Sus scrofa RRAGC Ras-related GTP-binding protein [A0A287ASH4]

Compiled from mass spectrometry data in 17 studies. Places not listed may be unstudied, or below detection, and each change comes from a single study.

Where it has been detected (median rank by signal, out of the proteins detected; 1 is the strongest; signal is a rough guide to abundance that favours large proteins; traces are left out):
* sperm; #220 of 1800 (1 study)
* sperm; #290 of 1700 (1 study)
* oocytes; #360 of 1700 (1 study)
* lung; #1400 of 6100 (1 study)
* anterior pituitary cells; #1400 of 6400 (1 study)
* endometrium; #1300 of 5100 (1 study)
* liver; #1400 of 5600 (1 study)
* pituitary gland; #1600 of 6400 (1 study)
* jejunum; #1200 of 3500 (1 study)
* lung; #1700 of 4600 (1 study)
* longissimus dorsi muscle; #1800 of 5100 (1 study)
* kidney; #1500 of 3300 (1 study)
* pancreas; #2300 of 6000 (1 study)
* peripheral blood mononuclear cells; #1600 of 2800 (1 study)
* skeletal muscle; #1700 of 3000 (1 study)
* caudate nucleus; #2500 of 5100 (1 study)
* left atrium; #2800 of 5200 (1 study)
* right ventricle; #2700 of 5000 (1 study)
* left ventricle; #2800 of 5000 (1 study)
* right atrium; #2900 of 5200 (1 study)